Rattus norvegicus Eefsec (Selenocysteine-specific elongation factor) [A0A8I6AN39]

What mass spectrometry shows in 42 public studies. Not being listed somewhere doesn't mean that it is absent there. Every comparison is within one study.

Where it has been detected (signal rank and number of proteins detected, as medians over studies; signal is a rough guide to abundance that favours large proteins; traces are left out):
  spermatids [#840 of 4200 (1 study)]
  spermatocytes [#900 of 4300 (1 study)]
  neurointermediate lobe of pituitary [#1500 of 7400 (2 studies, 1300 to 1800)]
  NR8383 cells [#1700 of 6000 (1 study)]
  kidney tubules [#1700 of 5900 (1 study)]
  kidney [#1900 of 7300 (3 studies, 1800 to 2400)]
  thymus [#1400 of 3800 (1 study)]
  primitive heart tube [#2100 of 7100 (1 study)]
  heart primordium [#2400 of 7200 (1 study)]
  medial amygdala [#1900 of 4500 (1 study)]
  glomerulus [#2200 of 6200 (1 study)]
  left atrium [#2200 of 5600 (1 study)]
  liver [#1800 of 3700 (7 studies, 1300 to 2100)]
  heart [#2400 of 6500 (2 studies, 2100 to 2700)]
  right atrium [#2200 of 5700 (1 study)]
  cerebellar white matter [#2100 of 4900 (1 study)]
  cortical neurons [#2100 of 4700 (1 study)]
  right ventricle [#2300 of 5300 (1 study)]
  cerebellum molecular layer [#2300 of 5100 (1 study)]
  testis [#2100 of 4400 (2 studies, 1900 to 2400)]
  left ventricle [#2500 of 5400 (1 study)]
  Sertoli cells [#2300 of 4400 (1 study)]
  frontal cortex [#2600 of 5800 (2 studies, 2200 to 3000)]
  hippocampus [#3100 of 8000 (3 studies, 3000 to 3300)]
  INS-1E cells [#3600 of 10000 (1 study)]
  trigeminal ganglion [#2500 of 4800 (1 study)]
  brain [#2800 of 6100 (2 studies, 2200 to 3400)]
  RCS cells [#2100 of 3400 (1 study)]
  astrocytes [#2300 of 3700 (1 study)]
  PC12 cells [#2400 of 3900 (1 study)]
  nucleus accumbens [#3000 of 5900 (2 studies, 2500 to 3500)]
  INS-1 cells [#2800 of 5000 (1 study)]
  spinal cord [#3300 of 6700 (2 studies, 2800 to 3800)]
  submandibular gland [#3000 of 4700 (1 study)]
  cardiomyocytes [#3400 of 5500 (1 study)]
  cultured neuronal cells [#4100 of 6300 (1 study)]
  bone marrow mesenchymal stromal cells [#4400 of 7300 (1 study)]

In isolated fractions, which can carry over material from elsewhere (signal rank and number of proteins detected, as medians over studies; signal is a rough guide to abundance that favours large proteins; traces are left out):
  INS-1E cells, cytoplasm [#1700 of 6800 (1 study)]

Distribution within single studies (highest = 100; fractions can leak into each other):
  testis 100, kidney 97, skeletal muscle 46, lung 41
  fractions of INS-1E cells: cytoplasm 100, whole 33, membranes 27, nucleus 5

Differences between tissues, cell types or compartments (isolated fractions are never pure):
  cytoplasm vs total lysate [Rattus norvegicus INS-1E cells]: 2.3× higher (n=3)
  nucleus vs total lysate [Rattus norvegicus INS-1E cells]: 6.8× lower (n=3)
  lung vs kidney [Rattus norvegicus]: 2.5× lower (n=4)
  leg muscle vs kidney [Rattus norvegicus]: 1.9× lower (n=4)